**Mouse liver after lipid nanoparticles carrying Hprt1 siRNA, LDLR-knockout background**

Mice lacking the LDL receptor received lipid nanoparticles loaded with a Dicer-substrate siRNA against Hprt1. Their perfused livers were compared with livers from untreated LDLR-knockout mice. The LDL receptor is one route by which apolipoprotein E-coated nanoparticles enter hepatocytes, so this comparison shows the liver response when that route is missing.

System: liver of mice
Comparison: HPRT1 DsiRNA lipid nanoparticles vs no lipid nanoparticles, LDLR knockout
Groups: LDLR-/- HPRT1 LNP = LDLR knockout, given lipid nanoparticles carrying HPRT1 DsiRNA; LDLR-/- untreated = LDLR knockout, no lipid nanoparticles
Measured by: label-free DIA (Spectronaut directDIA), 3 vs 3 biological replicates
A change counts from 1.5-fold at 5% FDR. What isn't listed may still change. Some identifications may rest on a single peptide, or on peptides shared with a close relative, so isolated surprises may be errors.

Of 2931 proteins tested, 97 were higher and 106 lower in “LDLR-/- HPRT1 LNP” than in “LDLR-/- untreated”.

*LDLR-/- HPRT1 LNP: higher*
gene	name	factor	replicates_agreeing
Saa2	Serum amyloid A-2 protein	32-fold	3/3
Ifit1	Antiviral innate immune response effector IFIT1	28-fold	3/3
Tgtp2/Tgtp1	T-cell-specific guanine nucleotide triphosphate-binding protein 2	16-fold	3/3
Isg15	Ubiquitin-like protein ISG15	15-fold	3/3
Ifit3	Interferon-induced protein with tetratricopeptide repeats 3	12-fold	3/3
Gbp2	Guanylate-binding protein 2	11-fold	3/3
Slc39a1	Zinc transporter ZIP1	9.8-fold	3/3
Stat1	Signal transducer and activator of transcription 1	9.2-fold	3/3
Hp	Haptoglobin	8.4-fold	3/3
Dhx58	ATP-dependent RNA helicase DHX58	8-fold	3/3
Apcs	Serum amyloid P-component	6.2-fold	3/3
Oasl1	2'-5'-oligoadenylate synthase-like protein 1	6.1-fold	3/3
Hsd3b5	NADPH-dependent 3-keto-steroid reductase Hsd3b5	6.1-fold	2/2
Elac2	Zinc phosphodiesterase ELAC protein 2	6-fold	2/2
Lcn2	Neutrophil gelatinase-associated lipocalin	5.9-fold	3/3
Gvin1	Interferon-induced very large GTPase 1	5.7-fold	3/3
Oas1a	2'-5'-oligoadenylate synthase 1A	5.5-fold	3/3
Iigp1	Interferon-inducible GTPase 1	5.1-fold	3/3
Cmpk2	UMP-CMP kinase 2, mitochondrial	5.1-fold	3/3
Bst2	Bone marrow stromal antigen 2	4.9-fold	3/3
Fam91a1	Protein FAM91A1	4.8-fold	2/2
Rnf213	E3 ubiquitin-protein ligase RNF213	4.8-fold	3/3
Usp18	Ubl carboxyl-terminal hydrolase 18	4.8-fold	3/3
Rpl36a	Large ribosomal subunit protein eL42	4.7-fold	3/3
Orm1	Alpha-1-acid glycoprotein 1	4.6-fold	3/3
Steap4	Metalloreductase STEAP4	4.5-fold	3/3
Orm2	Alpha-1-acid glycoprotein 2	4.3-fold	3/3
Mocs2	Molybdopterin synthase catalytic subunit	4.2-fold	3/3
Trex1	Three-prime repair exonuclease 1	3.9-fold	3/3
Ifitm3	Interferon-induced transmembrane protein 3	3.7-fold	3/3
Eppk1	Epiplakin	3.7-fold	3/3
Irgm1	Immunity-related GTPase family M protein 1	3.6-fold	3/3
Eif2ak2	Interferon-induced, double-stranded RNA-activated protein kinase	3.4-fold	3/3
Ube2l6	Ubiquitin/ISG15-conjugating enzyme E2 L6	3.3-fold	3/3
Gbp3	Guanylate-binding protein 3	3.2-fold	3/3
Ifih1	Interferon-induced helicase C domain-containing protein 1	3.1-fold	3/3
Tap2	Antigen peptide transporter 2	3.1-fold	3/3
Cdo1	Cysteine dioxygenase type 1	3.1-fold	3/3
Lgals3bp	Galectin-3-binding protein	3.1-fold	3/3
Cyp2d9	Cytochrome P450 2D9	2.9-fold	3/3
Tapbp	Tapasin	2.7-fold	3/3
Tifa	TRAF-interacting protein with FHA domain-containing protein A	2.6-fold	3/3
Tap1	Antigen peptide transporter 1	2.5-fold	3/3
Creld2	Protein disulfide isomerase Creld2	2.5-fold	3/3
Ndufb2	NADH dehydrogenase [ubiquinone] 1 beta subcomplex subunit 2, mitochondrial	2.5-fold	3/3
Nt5c3a	Cytosolic 5'-nucleotidase 3A	2.4-fold	3/3
Plscr1	Phospholipid scramblase 1	2.4-fold	3/3
Apoa4	Apolipoprotein A-IV	2.3-fold	3/3
H2-D1	H-2 class I histocompatibility antigen, D-B alpha chain	2.3-fold	3/3
Ndufaf4	NADH dehydrogenase [ubiquinone] 1 alpha subcomplex assembly factor 4	2.2-fold	3/3
Serpina3n	Serine protease inhibitor A3N	2.2-fold	3/3
Tsc2	Tuberin	2.2-fold	3/3
Rigi	Antiviral innate immune response receptor RIG-I	2.2-fold	3/3
Hpx	Hemopexin	2.2-fold	3/3
Itih4	Inter alpha-trypsin inhibitor, heavy chain 4	2.2-fold	3/3
Psmb10	Proteasome subunit beta type-10	2.2-fold	3/3
Parp3	Protein mono-ADP-ribosyltransferase PARP3	2.1-fold	3/3
Cyp3a13	Cytochrome P450 3A13	2-fold	3/3
Stat3	Signal transducer and activator of transcription 3	2-fold	3/3
Cd302	CD302 antigen	2-fold	3/3
Parp9	Protein mono-ADP-ribosyltransferase PARP9	2-fold	3/3
C4b	Complement C4-B	2-fold	3/3
Arf4	ADP-ribosylation factor 4	2-fold	3/3
Lgals8	Galectin-8	2-fold	3/3
Hspa1b/Hspa1a	Heat shock 70 kDa protein 1B	1.9-fold	3/3
Strn4	Striatin-4	1.9-fold	3/3
Ghitm	Growth hormone-inducible transmembrane protein	1.8-fold	3/3
Cdc123	Translation initiation factor eIF2 assembly protein	1.8-fold	3/3
H2-K1	H-2 class I histocompatibility antigen, K-B alpha chain	1.8-fold	3/3
Fn1	Fibronectin	1.8-fold	3/3
Fgg	Fibrinogen gamma chain	1.8-fold	3/3
Hao1	2-Hydroxyacid oxidase 1	1.7-fold	3/3
Slc39a14	Metal cation symporter ZIP14	1.7-fold	3/3
Ddx39a	ATP-dependent RNA helicase DDX39A	1.7-fold	3/3
Tpt1	Translationally-controlled tumor protein	1.7-fold	3/3
Vmp1	Vacuole membrane protein 1	1.7-fold	3/3
Ttn	Titin	1.7-fold	3/3
Pml	Protein PML	1.6-fold	3/3
Zc3hav1	Zinc finger CCCH-type antiviral protein 1	1.6-fold	3/3
Caprin1	Caprin-1	1.6-fold	3/3
Scp2	Sterol carrier protein 2	1.6-fold	3/3
Fbxo6	F-box only protein 6	1.6-fold	3/3
Lpgat1	Acyl-CoA:lysophosphatidylglycerol acyltransferase 1	1.6-fold	3/3
Gsdmd	Gasdermin-D	1.6-fold	3/3
Xdh	Xanthine dehydrogenase/oxidase	1.6-fold	3/3
Pnpt1	Polyribonucleotide nucleotidyltransferase 1, mitochondrial	1.6-fold	3/3
Ifi35	Interferon-induced 35 kDa protein homolog	1.6-fold	3/3
Wars1	Tryptophan--tRNA ligase, cytoplasmic	1.6-fold	3/3
Napg	Gamma-soluble NSF attachment protein	1.6-fold	3/3
Snap47	Synaptosomal-associated protein 47	1.5-fold	3/3
Pex11g	Peroxisomal membrane protein 11C	1.5-fold	3/3
Rps23	Small ribosomal subunit protein uS12	1.5-fold	3/3
Gltpd2	Glycolipid transfer protein domain-containing protein 2	1.5-fold	3/3
Srpra	Signal recognition particle receptor subunit alpha	1.5-fold	3/3

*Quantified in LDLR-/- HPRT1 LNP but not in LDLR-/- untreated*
gene	name	replicates_detected
Rsad2	S-adenosylmethionine-dependent nucleotide dehydratase RSAD2	3/3
Zbp1	Z-DNA-binding protein 1	3/3
Ifi44	Interferon-induced protein 44	3/3

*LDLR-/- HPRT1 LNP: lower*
symbol	protein	factor	replicates_agreeing
Ighg1	Ig gamma-1 chain C region secreted form	11-fold	3/3
P01631	Ig kappa chain V-II region 26-10	6.4-fold	3/3
Cyp2a4	Cytochrome P450 2A4	6.2-fold	3/3
Cyp2a5	Cytochrome P450 2A5	5.9-fold	3/3
Cd2ap	CD2-associated protein	4.6-fold	3/3
Gys2	Glycogen [starch] synthase, liver	4.5-fold	3/3
Aagab	Alpha- and gamma-adaptin-binding protein p34	4.4-fold	2/2
Klkb1	Plasma kallikrein	4.4-fold	2/2
Afm	Afamin	4.3-fold	3/3
Herpud1	Homocysteine-responsive endoplasmic reticulum-resident ubiquitin-like domain member 1 protein	4.3-fold	3/3
Ptgs1	Prostaglandin G/H synthase 1	3.7-fold	3/3
Plxna4	Plexin-A4	3.6-fold	3/3
Cyp1a2	Cytochrome P450 1A2	3.5-fold	3/3
Upp2	Uridine phosphorylase 2	3.2-fold	3/3
Cyp3a25	Cytochrome P450 3A25	3-fold	3/3
Ndufv3	NADH dehydrogenase [ubiquinone] flavoprotein 3, mitochondrial	2.9-fold	3/3
Deptor	DEP domain-containing mTOR-interacting protein	2.9-fold	3/3
Igkc	Immunoglobulin kappa constant	2.9-fold	3/3
Cyp2c40	Cytochrome P450 2C40	2.8-fold	3/3
Fabp3	Fatty acid-binding protein, heart	2.8-fold	2/2
Serpinb1a	Leukocyte elastase inhibitor A	2.7-fold	3/3
Kctd12	BTB/POZ domain-containing protein KCTD12	2.7-fold	3/3
Ces1e	Carboxylesterase 1E	2.6-fold	3/3
Ckb	Creatine kinase B-type	2.6-fold	3/3
Cryl1	Lambda-crystallin homolog	2.6-fold	3/3
Mpv17l	Mpv17-like protein	2.6-fold	3/3
Fmr1	Fragile X messenger ribonucleoprotein 1	2.6-fold	3/3
Fcgr2	Low affinity immunoglobulin gamma Fc region receptor II	2.5-fold	3/3
Cyp3a41a	Cytochrome P450 3A41	2.5-fold	3/3
Ces1c	Carboxylesterase 1C	2.5-fold	3/3
Bche	Cholinesterase	2.5-fold	3/3
Slco1a4	Solute carrier organic anion transporter family member 1A4	2.4-fold	3/3
Pygl	Glycogen phosphorylase, liver form	2.3-fold	3/3
Cyp2e1	Cytochrome P450 2E1	2.3-fold	3/3
Rbp4	Retinol-binding protein 4	2.3-fold	3/3
Cyp2c37	Cytochrome P450 2C37	2.3-fold	3/3
Ighg2b	Immunoglobulin heavy constant gamma 2B	2.2-fold	3/3
Pigr	Polymeric immunoglobulin receptor	2.2-fold	3/3
Tbc1d9b	TBC1 domain family member 9B	2.2-fold	3/3
Man2b1	Lysosomal alpha-mannosidase	2.2-fold	3/3
Ca3	Carbonic anhydrase 3	2.1-fold	3/3
Upb1	Beta-ureidopropionase	2.1-fold	3/3
Ppt1	Palmitoyl-protein thioesterase 1	2.1-fold	3/3
Fads1	Acyl-CoA (8-3)-desaturase	2.1-fold	3/3
Fetub	Fetuin-B	2.1-fold	3/3
Cyp3a11	Cytochrome P450 3A11	2.1-fold	3/3
Hexb	Beta-hexosaminidase subunit beta	2-fold	3/3
Nqo1	NAD(P)H dehydrogenase [quinone] 1	2-fold	3/3
Slc47a1	Multidrug and toxin extrusion protein 1	2-fold	3/3
Btd	Biotinidase	2-fold	3/3
Afmid	Kynurenine formamidase	2-fold	3/3
Creg1	Protein CREG1	1.9-fold	3/3
Acot3	Acyl-coenzyme A thioesterase 3	1.9-fold	3/3
Rac2	Ras-related C3 botulinum toxin substrate 2	1.9-fold	3/3
Ctsc	Dipeptidyl peptidase 1	1.9-fold	3/3
Gsn	Gelsolin	1.9-fold	3/3
Npc2	NPC intracellular cholesterol transporter 2	1.9-fold	3/3
Ptp4a1	Protein tyrosine phosphatase type IVA 1	1.9-fold	3/3
Pik3r1	Phosphatidylinositol 3-kinase regulatory subunit alpha	1.9-fold	3/3
Acp5	Tartrate-resistant acid phosphatase type 5	1.8-fold	3/3
Hpgd	15-hydroxyprostaglandin dehydrogenase [NAD(+)]	1.8-fold	3/3
Serpinc1	Antithrombin-III	1.8-fold	3/3
Map4	Microtubule-associated protein 4	1.8-fold	3/3
Slc6a12	Sodium- and chloride-dependent betaine transporter	1.8-fold	3/3
Ddc	Aromatic-L-amino-acid decarboxylase	1.8-fold	3/3
Ifi204	Interferon-activable protein 204	1.8-fold	3/3
Ppp4r2	Serine/threonine-protein phosphatase 4 regulatory subunit 2	1.8-fold	3/3
Sh3bgrl3	SH3 domain-binding glutamic acid-rich-like protein 3	1.8-fold	3/3
Serpina1a/Serpina1c	Alpha-1-antitrypsin 1-1	1.8-fold	3/3
Slc22a27	Solute carrier family 22 member 27	1.8-fold	3/3
Cyp2b9	Cytochrome P450 2B9	1.7-fold	3/3
Ces1d	Carboxylesterase 1D	1.7-fold	3/3
Tat	Tyrosine aminotransferase	1.7-fold	3/3
Gstm6	Glutathione S-transferase Mu 6	1.7-fold	3/3
Selenbp1	Methanethiol oxidase	1.7-fold	3/3
Cd36	Platelet glycoprotein 4	1.7-fold	3/3
Serpina1d	Alpha-1-antitrypsin 1-4	1.7-fold	3/3
Cotl1	Coactosin-like protein	1.7-fold	3/3
Nqo2	Ribosyldihydronicotinamide dehydrogenase [quinone]	1.7-fold	3/3
Myo6	Unconventional myosin-VI	1.7-fold	3/3
Ate1	Arginyl-tRNA--protein transferase 1	1.7-fold	3/3
Pzp	Pregnancy zone protein	1.7-fold	3/3
Ddt	D-dopachrome decarboxylase	1.7-fold	3/3
Ces1	Liver carboxylesterase 1	1.7-fold	3/3
Lgmn	Legumain	1.6-fold	3/3
Plbd1	Phospholipase B-like 1	1.6-fold	3/3
Pck1	Phosphoenolpyruvate carboxykinase, cytosolic [GTP]	1.6-fold	3/3
Pla2g15	Lysosomal phospholipase A and acyltransferase	1.6-fold	3/3
Tfam	Transcription factor A, mitochondrial	1.6-fold	3/3
Fmo3	Flavin-containing monooxygenase 3	1.6-fold	3/3
Nudt16	U8 snoRNA-decapping enzyme	1.6-fold	3/3
Mrc1	Macrophage mannose receptor 1	1.6-fold	3/3
Gstt2	Glutathione S-transferase theta-2	1.6-fold	3/3
Sult1b1	Sulfotransferase 1B1	1.6-fold	3/3
Ugdh	UDP-glucose 6-dehydrogenase	1.6-fold	3/3
Cyp4b1	Cytochrome P450 4B1	1.6-fold	3/3
Flot2	Flotillin-2	1.6-fold	3/3
Fads2	Acyl-CoA 6-desaturase	1.6-fold	3/3
Luc7l3	Luc7-like protein 3	1.6-fold	3/3
Dpyd	Dihydropyrimidine dehydrogenase [NADP(+)]	1.6-fold	3/3
Mug1	Murinoglobulin-1	1.5-fold	3/3
Gnpda1	Glucosamine-6-phosphate deaminase 1	1.5-fold	3/3
Selenbp2	Selenium-binding protein 2	1.5-fold	3/3
Dtd1	D-aminoacyl-tRNA deacylase 1	1.5-fold	3/3
Rufy3	Protein RUFY3	1.5-fold	3/3
Ces2a	Pyrethroid hydrolase Ces2a	1.5-fold	3/3

Interferon-stimulated proteins rise strongly, among them Ifit1, Isg15, Ifit3, Stat1, several interferon-inducible GTPases, Usp18, and Rsad2, Zbp1 and Ifi44, which were not detected in the untreated knockout livers. Acute-phase proteins such as Saa2, haptoglobin, Orm1, Orm2 and Serpina3n also rise. Several cytochrome P450s fall, including Cyp2a4, Cyp2a5, Cyp1a2 and Cyp3a25. One of the three nanoparticle-treated knockout livers lacks the protein signature that distinguishes untreated knockout from wild-type livers, and Ldlr is detected in it, so that animal may not be a knockout.